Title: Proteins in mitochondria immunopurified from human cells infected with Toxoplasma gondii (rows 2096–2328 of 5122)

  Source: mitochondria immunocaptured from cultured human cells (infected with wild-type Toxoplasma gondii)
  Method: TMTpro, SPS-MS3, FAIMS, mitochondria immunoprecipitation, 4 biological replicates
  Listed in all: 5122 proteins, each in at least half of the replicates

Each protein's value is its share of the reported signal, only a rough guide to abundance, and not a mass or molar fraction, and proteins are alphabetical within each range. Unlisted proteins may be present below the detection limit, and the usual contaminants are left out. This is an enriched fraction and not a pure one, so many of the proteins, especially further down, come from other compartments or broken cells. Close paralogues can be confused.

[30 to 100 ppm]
  Disintegrin and metalloproteinase domain-containing protein 10 (ADAM10)	known location: cell membrane and Golgi
  Aminoacyl tRNA synthase complex-interacting multifunctional protein 2 (AIMP2)	known location: cytoplasm and cytosol
  Nucleic acid dioxygenase ALKBH1 (ALKBH1)	known location: nucleus and mitochondrion
  Alpha-ketoglutarate-dependent dioxygenase alkB homolog 7, mitochondrial (ALKBH7)	known location: mitochondrion
  Alpha-methylacyl-CoA racemase (AMACR)	known location: peroxisome and mitochondrion
  Anillin (ANLN)	known location: nucleus and cytoplasm
  ADP-ribosylation factor-like protein 6-interacting protein 4 (ARL6IP4)	known location: nucleus and nucleolus
  Armadillo repeat-containing protein 10 (ARMC10)	known location: endoplasmic reticulum and mitochondrion
  V-type proton ATPase subunit S1 (ATP6AP1)	known location: endoplasmic reticulum and cytoplasmic vesicle
  V-type proton ATPase subunit E 1 (ATP6V1E1)	known location: apical cell membrane and cytoplasmic vesicle
  BRISC and BRCA1-A complex member 1 (BABAM1)	known location: cytoplasm and nucleus
  BPTF-associated chromatin complex component 1 (BACC1)	known location: nucleus
  Bcl2-associated agonist of cell death (BAD)	known location: mitochondrion and cytoplasm
  BAG family molecular chaperone regulator 5 (BAG5)
  Bcl-2 homologous antagonist/killer (BAK1)	known location: mitochondrion
  Barrier-to-autointegration factor (BANF1)	known location: nucleus and chromosome
  Ubiquitin carboxyl-terminal hydrolase BAP1 (BAP1)	known location: cytoplasm and nucleus
  Bcl-2-like protein 13 (BCL2L13)	known location: mitochondrion and nucleus
  BET1 homolog (BET1)	known location: endoplasmic reticulum and Golgi
  Bone marrow stromal antigen 2 (BST2)	known location: Golgi and cell membrane
  UPF0449 protein C19orf25 (C19orf25)
  Synaptic plasticity regulator PANTS (C22orf39)	known location: synapse and synaptic cleft
  Caspase activity and apoptosis inhibitor 1 (CAAP1)
  Calcyclin-binding protein (CACYBP)	known location: nucleus and cytoplasm
  3-oxoacyl-[acyl-carrier-protein] reductase (CBR4)	known location: mitochondrion
  Cell cycle and apoptosis regulator protein 2 (CCAR2)	known location: nucleus and cytoplasm
  Cell cycle progression protein 1 (CCPG1)	known location: cytoplasmic granule membrane
  Centriole, cilia and spindle-associated protein (CCSAP)	known location: cytoplasm and cytoskeleton
  Centromere protein O (CENPO)	known location: nucleus and chromosome
  Cilia- and flagella-associated protein 20 (CFAP20)	known location: nucleus and cytoplasm
  Coiled-coil-helix-coiled-coil-helix domain-containing protein 7 (CHCHD7)	known location: mitochondrion
  Charged multivesicular body protein 1b (CHMP1B)	known location: cytoplasm and cytosol
  CBY1-interacting BAR domain-containing protein 1 (CIBAR1)	known location: cytoplasm and cytoskeleton
  Cytoskeleton-associated protein 2-like (CKAP2L)	known location: cytoplasm and cytoskeleton
  Protein canopy homolog 4 (CNPY4)	known location: secreted
  Centrosomal P4.1-associated protein (CPAP)	known location: cytoplasm and cytoskeleton
  Cleavage and polyadenylation specificity factor subunit 1 (CPSF1)	known location: nucleus and nucleoplasm
  Cytokine receptor-like factor 1 (CRLF1)	known location: secreted
  Casein kinase I isoform alpha (CSNK1A1)	known location: cytoplasm and cytoskeleton
  Catenin delta-1 (CTNND1)	known location: cell junction and adherens junction
  D-2-hydroxyglutarate dehydrogenase, mitochondrial (D2HGDH)	known location: mitochondrion
  DCN1-like protein 5 (DCUN1D5)	known location: nucleus and cytoplasm
  D-dopachrome decarboxylase (DDT/DDTL)	known location: cytoplasm
  Probable ATP-dependent RNA helicase DDX10 (DDX10)	known location: cytoplasm and nucleus
  ATP-dependent RNA helicase DDX24 (DDX24)	known location: cytoplasm and nucleus
  ATP-dependent RNA helicase DDX39A (DDX39A)	known location: nucleus and cytoplasm
  Probable ATP-dependent RNA helicase DDX46 (DDX46)	known location: nucleus and cajal body
  DnaJ homolog subfamily B member 1 (DNAJB1)	known location: cytoplasm and nucleus
  Dolichol-phosphate mannosyltransferase subunit 1 (DPM1)	known location: endoplasmic reticulum
  Eukaryotic translation initiation factor 4 gamma 2 (EIF4G2)
  ER membrane protein complex subunit 4 (EMC4)	known location: endoplasmic reticulum
  Transcription and mRNA export factor ENY2 (ENY2)	known location: nucleus and nucleoplasm
  Acyl-CoA (8-3)-desaturase (FADS1)	known location: endoplasmic reticulum and mitochondrion
  Protein FAM210A (FAM210A)	known location: membrane and mitochondrion
  Fibrillin-1 (FBN1)	known location: secreted and extracellular space
  Farnesyl pyrophosphate synthase (FDPS)	known location: cytoplasm
  Peptidyl-prolyl cis-trans isomerase FKBP11 (FKBP11)	known location: membrane
  Peptidyl-prolyl cis-trans isomerase FKBP1A (FKBP1A)	known location: cytoplasm and cytosol
  Flotillin-2 (FLOT2)	known location: cell membrane and membrane
  Follistatin-related protein 1 (FSTL1)	known location: secreted
  H/ACA ribonucleoprotein complex subunit 1 (GAR1)	known location: nucleus and nucleolus
  Gap junction alpha-1 protein (GJA1)	known location: cell membrane and cell junction
  Golgi apparatus protein 1 (GLG1)	known location: Golgi and cytoplasm
  Cytokine-like nuclear factor N-PAC (GLYR1)	known location: nucleus and chromosome
  GPI-anchor transamidase component GPAA1 (GPAA1)	known location: endoplasmic reticulum
  G patch domain-containing protein 8 (GPATCH8)
  G-protein coupled receptor-associated sorting protein 1 (GPRASP1)	known location: cytoplasm
  Histone H2B type 1-B (H2BC3/H2BC17)	known location: nucleus and chromosome
  Host cell factor 1 (HCFC1)
  Histone deacetylase 2 (HDAC2)	known location: nucleus and cytoplasm
  Non-histone chromosomal protein HMG-14 (HMGN1)	known location: nucleus and cytoplasm
  Gamma-interferon-inducible lysosomal thiol reductase (IFI30)	known location: secreted and lysosome
  Zinc finger protein Pegasus (IKZF5)	known location: nucleus
  Transcription factor JunD (JUND)	known location: nucleus
  KAT8 regulatory NSL complex subunit 3 (KANSL3)	known location: nucleus and mitochondrion
  Kinase D-interacting substrate of 220 kDa (KIDINS220)	known location: membrane and late endosome
  LEM domain-containing protein 2 (LEMD2)	known location: nucleus and cytoplasm
  Inner nuclear membrane protein Man1 (LEMD3)	known location: nucleus
  Lon protease homolog 2, peroxisomal (LONP2)	known location: peroxisome
  Low-density lipoprotein receptor-related protein 8 (LRP8)	known location: cell membrane and secreted
  Putative RNA-binding protein Luc7-like 2 (LUC7L2)	known location: nucleus and nucleoplasm
  LysM and putative peptidoglycan-binding domain-containing protein 3 (LYSMD3)	known location: cell membrane and Golgi
  Transcription factor MafK (MAFK)	known location: nucleus
  Mitochondrial assembly of ribosomal large subunit protein 1 (MALSU1)	known location: mitochondrion
  Alpha-mannosidase 2 (MAN2A1)	known location: Golgi
  Lysosomal alpha-mannosidase (MAN2B1)	known location: lysosome
  Mediator of RNA polymerase II transcription subunit 15 (MED15)	known location: cytoplasm and nucleus
  Mediator of RNA polymerase II transcription subunit 22 (MED22)	known location: nucleus
  Protein-L-histidine N-pros-methyltransferase (METTL9)	known location: endoplasmic reticulum and mitochondrion
  Cobalamin trafficking protein CblD (MMADHC)	known location: cytoplasm and mitochondrion
  CDK-activating kinase assembly factor MAT1 (MNAT1)	known location: nucleus
  MRG/MORF4L-binding protein (MRGBP)	known location: nucleus
  Mitochondrial fission regulator 2 (MTFR2)	known location: mitochondrion
  Mitochondrial ribosome-associated GTPase 2 (MTG2)	known location: mitochondrion
  Translation initiation factor IF-3, mitochondrial (MTIF3)	known location: mitochondrion
  Mitochondrial ubiquitin ligase activator of NFKB 1 (MUL1)	known location: mitochondrion and peroxisome
  Myb-binding protein 1A (MYBBP1A)	known location: cytoplasm and nucleus
  NEDD4-binding protein 3 (N4BP3)	known location: cytoplasmic vesicle and cell projection
  Nuclear cap-binding protein subunit 3 (NCBP3)	known location: nucleus and cytoplasm
  Nucleoporin NDC1 (NDC1)	known location: nucleus and nuclear pore complex
  NADH dehydrogenase [ubiquinone] 1 alpha subcomplex assembly factor 8 (NDUFAF8)	known location: mitochondrion
  Na(+)/H(+) exchange regulatory cofactor NHE-RF2 (NHERF2)	known location: endomembrane system and nucleus
  Glycylpeptide N-tetradecanoyltransferase 1 (NMT1)	known location: cytoplasm and cytosol
  Nucleolar protein 8 (NOL8)	known location: nucleus and nucleolus
  Nucleolar protein 56 (NOP56)	known location: nucleus and nucleolus
  5'-nucleotidase domain-containing protein 2 (NT5DC2)	known location: cytoplasm
  Iron-sulfur cluster transfer protein NUBPL (NUBPL)	known location: mitochondrion
  Nuclear migration protein nudC (NUDC)	known location: cytoplasm and cytoskeleton
  Acyl-coenzyme A diphosphatase NUDT19 (NUDT19)	known location: peroxisome
  Mitochondrial coenzyme A diphosphatase NUDT8 (NUDT8)	known location: mitochondrion
  Nucleoporin NUP35 (NUP35)	known location: nucleus and nuclear pore complex
  Nuclear pore complex protein Nup93 (NUP93)	known location: nucleus and nuclear pore complex
  Nuclear pore complex protein Nup98-Nup96 (NUP98)	known location: nucleus and nuclear pore complex
  OCIA domain-containing protein 2 (OCIAD2)	known location: endosome and mitochondrion
  Oxysterol-binding protein-related protein 6 (OSBPL6)	known location: cytoplasm and cytosol
  Oxidoreductase-like domain-containing protein 1 (OXLD1)
  Transmembrane prolyl 4-hydroxylase (P4HTM)	known location: endoplasmic reticulum
  Peroxisomal ATPase PEX1 (PEX1)	known location: cytoplasm and cytosol
  PHD finger protein 20-like protein 1 (PHF20L1)	known location: nucleus
  PHD finger-like domain-containing protein 5A (PHF5A)	known location: nucleus
  Plakophilin-3 (PKP3)	known location: nucleus and cell junction
  1-phosphatidylinositol 4,5-bisphosphate phosphodiesterase beta-4 (PLCB4)	known location: cell membrane
  Perilipin-3 (PLIN3)	known location: lipid droplet and endosome membrane
  Plexin-B2 (PLXNB2)	known location: cell membrane
  DNA polymerase subunit gamma-2 (POLG2)	known location: mitochondrion
  DNA-directed RNA polymerase I subunit RPA1 (POLR1A)	known location: nucleus and nucleolus
  Liprin-beta-1 (PPFIBP1)	known location: cytoplasm and cell cortex
  PRELI domain-containing protein 1, mitochondrial (PRELID1)	known location: mitochondrion
  Pre-mRNA-processing-splicing factor 8 (PRPF8)	known location: nucleus
  Proteasome subunit alpha type-1 (PSMA1)	known location: cytoplasm and nucleus
  Proteasome subunit alpha type-5 (PSMA5)	known location: cytoplasm and nucleus
  Phosphatidylglycerophosphatase and protein-tyrosine phosphatase 1 (PTPMT1)	known location: mitochondrion
  Tyrosine-protein phosphatase non-receptor type 2 (PTPN2)	known location: endoplasmic reticulum and nucleus
  Glutamine--tRNA ligase (QARS1)	known location: cytoplasm and cytosol
  R3H domain-containing protein 4 (R3HDM4)	known location: nucleus
  Ras-related protein Rab-5A (RAB5A)	known location: cell membrane and early endosome membrane
  Ribonucleoprotein PTB-binding 1 (RAVER1)	known location: nucleus and cytoplasm
  Pre-mRNA-splicing factor RBM22 (RBM22)	known location: nucleus and cytoplasm
  RNA-binding motif, single-stranded-interacting protein 1 (RBMS1)	known location: nucleus
  RNA exonuclease 4 (REXO4)	known location: nucleus and nucleolus
  Regulatory factor X-associated protein (RFXAP)	known location: nucleus
  RNA-binding protein with serine-rich domain 1 (RNPS1)	known location: nucleus and cytoplasm
  Large ribosomal subunit protein uL1 (RPL10A)	known location: cytoplasm
  Ribonuclease P protein subunit p38 (RPP38)	known location: nucleus and nucleolus
  Lysine-specific demethylase 9 (RSBN1)	known location: nucleus
  Sterile alpha motif domain-containing protein 1 (SAMD1)	known location: nucleus and chromosome
  Vesicle transport protein SFT2C (SFT2D3)	known location: membrane
  Suppressor of IKBKE 1 (SIKE1)	known location: cytoplasm
  ADP/ATP translocase 1 (SLC25A4)	known location: mitochondrion and membrane
  Long-chain fatty acid transport protein 4 (SLC27A4)	known location: endoplasmic reticulum
  Solute carrier family 35 member E1 (SLC35E1)	known location: membrane
  Anion exchange protein 2 (SLC4A2)	known location: apical cell membrane and basolateral cell membrane
  High affinity cationic amino acid transporter 1 (SLC7A1)	known location: cell membrane
  Cationic amino acid transporter 2 (SLC7A2)	known location: cell membrane
  SWI/SNF-related matrix-associated actin-dependent regulator of chromatin subfamily B member 1 (SMARCB1)	known location: nucleus
  Spermatogenesis-associated serine-rich protein 2 (SPATS2)	known location: cytoplasm
  SPATS2-like protein (SPATS2L)	known location: cytoplasm and nucleus
  Cytospin-A (SPECC1L)	known location: cytoplasm and cytoskeleton
  Microtubule nucleation factor SSNA1 (SSNA1)	known location: nucleus and cytoplasm
  Hsc70-interacting protein (ST13/ST13P5/ST13P4)	known location: cytoplasm
  Double-stranded RNA-binding protein Staufen homolog 1 (STAU1)	known location: cytoplasm and rough endoplasmic reticulum
  Dolichyl-diphosphooligosaccharide--protein glycosyltransferase subunit STT3B (STT3B)	known location: endoplasmic reticulum
  Syntaxin-8 (STX8)	known location: membrane
  Protein TASOR 2 (TASOR2)
  Deoxyribonuclease TATDN1 (TATDN1)	known location: nucleus
  Tubulin-specific chaperone A (TBCA)	known location: cytoplasm and cytoskeleton
  Trichoplein keratin filament-binding protein (TCHP)	known location: cytoplasm and cytoskeleton
  Tubulin epsilon and delta complex protein 2 (TEDC2)	known location: cell projection and cilium
  Transmembrane protein (TGGT1_201180A) from Toxoplasma gondii
  subtilisin (TGGT1_204050) from Toxoplasma gondii
  CP-type G domain-containing protein (TGGT1_208490) from Toxoplasma gondii
  cysteine desulfurase (TGGT1_211090) from Toxoplasma gondii
  Ribosomal protein RPS19 (TGGT1_212290) from Toxoplasma gondii
  Transmembrane protein (TGGT1_215360) from Toxoplasma gondii
  Transmembrane protein (TGGT1_217530) from Toxoplasma gondii
  Putative cytochrome c (TGGT1_219750) from Toxoplasma gondii
  Actin depolymerizing factor ADF (TGGT1_220400) from Toxoplasma gondii
  DUF2423 domain-containing protein (TGGT1_221970) from Toxoplasma gondii
  Small ribosomal subunit protein uS17 (TGGT1_226970) from Toxoplasma gondii
  Ribosomal protein RPL28 (TGGT1_229250A) from Toxoplasma gondii
  Alveolin domain containing intermediate filament IMC10 (TGGT1_230210) from Toxoplasma gondii
  non-specific serine/threonine protein kinase (TGGT1_240090) from Toxoplasma gondii
  cAMP-dependent protein kinase regulatory subunit (TGGT1_242070) from Toxoplasma gondii
  SnoRNA binding domain-containing protein (TGGT1_244100) from Toxoplasma gondii
  protein disulfide-isomerase (TGGT1_249270) from Toxoplasma gondii
  Proteasome subunit alpha type (TGGT1_249590) from Toxoplasma gondii
  Eukaryotic translation initiation factor 5A (TGGT1_251810) from Toxoplasma gondii
  Uncharacterized protein (TGGT1_254000) from Toxoplasma gondii
  Putative DnaJ protein (TGGT1_258390) from Toxoplasma gondii
  Ribosomal protein RPL27 (TGGT1_262690) from Toxoplasma gondii
  Uncharacterized protein (TGGT1_268790) from Toxoplasma gondii
  protein-serine/threonine phosphatase (TGGT1_269700) from Toxoplasma gondii
  Microneme protein MIC5 (TGGT1_277080) from Toxoplasma gondii
  Heat shock protein HSP28 (TGGT1_286720) from Toxoplasma gondii
  Tryptophan--tRNA ligase, cytoplasmic (TGGT1_288360) from Toxoplasma gondii
  Ribosomal protein RPL10 (TGGT1_288720) from Toxoplasma gondii
  Glutamic acid-rich protein (TGGT1_289120) from Toxoplasma gondii
  Transmembrane protein (TGGT1_290700) from Toxoplasma gondii
  Rhoptry protein ROP4 (TGGT1_295125) from Toxoplasma gondii
  GYF domain-containing protein (TGGT1_298610) from Toxoplasma gondii
  Ribosomal protein RPL27A (TGGT1_310490) from Toxoplasma gondii
  Apicoplast-associated thioredoxin family protein Atrx1 (TGGT1_312110) from Toxoplasma gondii
  Transmembrane protein (TGGT1_313080) from Toxoplasma gondii
  Ribosomal protein RPL7 (TGGT1_314810) from Toxoplasma gondii
  Putative transmembrane protein (TGGT1_411470) from Toxoplasma gondii
  THO complex subunit 1 (THOC1)	known location: nucleus and nucleoplasm
  Transmembrane protein 242 (TMEM242)	known location: mitochondrion
  Cell cycle control protein 50A (TMEM30A)	known location: membrane and cell membrane
  Transmembrane protein 43 (TMEM43)	known location: endoplasmic reticulum and nucleus
  Proton-transporting V-type ATPase complex assembly regulator TMEM9 (TMEM9)	known location: lysosome and late endosome membrane
  Protein O-mannosyl-transferase TMTC3 (TMTC3)	known location: membrane and endoplasmic reticulum
  Thioredoxin-related transmembrane protein 2 (TMX2)	known location: endoplasmic reticulum and mitochondrion
  Transformer-2 protein homolog alpha (TRA2A)	known location: nucleus
  Transformer-2 protein homolog beta (TRA2B)	known location: nucleus
  TraB domain-containing protein (TRABD)
  tRNA (guanine(10)-N(2))-methyltransferase TRMT11 (TRMT11)	known location: cytoplasm
  tRNA (guanine(37)-N(1))-methyltransferase (TRMT5)	known location: mitochondrion and nucleus
  Tetratricopeptide repeat protein 9C (TTC9C)
  Ubiquitin-associated domain-containing protein 2 (UBAC2)	known location: endoplasmic reticulum
  Ubiquitin-conjugating enzyme E2 variant 2 (UBE2V2)
  E3 ubiquitin-protein ligase UHRF1 (UHRF1)	known location: nucleus
  Uridine 5'-monophosphate synthase (UMPS)
  Uracil-DNA glycosylase (UNG)	known location: mitochondrion and nucleus
  Regulator of nonsense transcripts 2 (UPF2)	known location: cytoplasm and perinuclear region
  Regulator of nonsense transcripts 3A (UPF3A)	known location: nucleus and cytoplasm
  Vacuolar ATPase assembly protein VMA22 (VMA22)	known location: endosome and lysosome
  14-3-3 protein beta/alpha (YWHAB)	known location: cytoplasm and melanosome
  DBF4-type zinc finger-containing protein 2 (ZDBF2)
  Zinc finger protein 148 (ZNF148)	known location: nucleus
  Zinc finger protein 384 (ZNF384)	known location: nucleus
  Zinc finger protein 512 (ZNF512)	known location: nucleus
  Zinc finger protein 512B (ZNF512B)	known location: nucleus
  Centromere/kinetochore protein zw10 homolog (ZW10)	known location: cytoplasm and endoplasmic reticulum